== TPT1, Translationally-controlled tumor protein in Bos taurus [Q5E984] ==

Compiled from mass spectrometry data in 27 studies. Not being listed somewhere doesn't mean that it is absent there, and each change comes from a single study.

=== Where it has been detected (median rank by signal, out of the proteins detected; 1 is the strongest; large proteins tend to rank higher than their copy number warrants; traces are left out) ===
• myoblasts; no. 79 of 4800 (1 study)
• submandibular gland; no. 77 of 3100 (1 study)
• corpus luteum; no. 170 of 1700 (1 study)
• vitreous humor; no. 170 of 1200 (1 study)
• testis; no. 360 of 4400 (1 study)
• endometrial epithelial cells; no. 270 of 1700 (1 study)
• skeletal muscle; no. 230 of 940 (1 study)
• granulosa cells; no. 550 of 4100 (1 study)
• oocytes; no. 240 of 700 (2 studies, 220 to 260)
• rumen wall; no. 230 of 560 (1 study)
• anterior pituitary; no. 860 of 3800 (1 study)
• embryo; no. 620 of 1700 (1 study)
• kidney; no. 1100 of 5200 (1 study)
• longissimus thoracis muscle; no. 370 of 600 (1 study)
• cumulus cells; no. 700 of 2100 (1 study)
• cerebral cortex; no. 590 of 1200 (1 study)
• blastocyst; no. 830 of 2200 (2 studies, 380 to 1300)
• arcuate nucleus; no. 1200 of 4300 (1 study)
• rumen epithelium; no. 1100 of 3000 (1 study)
• milk somatic cells; no. 840 of 1500 (1 study)
• sperm; no. 960 of 2000 (2 studies, 740 to 1200)
• 4-6 cell embryo; no. 940 of 1600 (1 study)

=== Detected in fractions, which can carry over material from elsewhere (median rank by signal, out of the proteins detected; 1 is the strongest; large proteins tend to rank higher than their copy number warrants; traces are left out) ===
• lens cortex, soluble fraction; no. 68 of 710 (1 study)
• uterine fluid, extracellular vesicles; no. 420 of 2100 (1 study)

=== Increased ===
• heat inactivation after EV depletion vs no heat inactivation [small extracellular vesicles isolated by ultracentrifugation from foetal bovine serum]: 3.1x (n=3)

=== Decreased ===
• pregnancy month >7 vs month 1-2 [corpus luteum of German Fleckvieh dairy cows]: 1.5x (n=8)

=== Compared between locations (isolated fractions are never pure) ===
• outer cortex region 2 vs inner cortex [insoluble fraction of lens cortex fiber cells from bovine lenses]: 1.6x lower (n=4)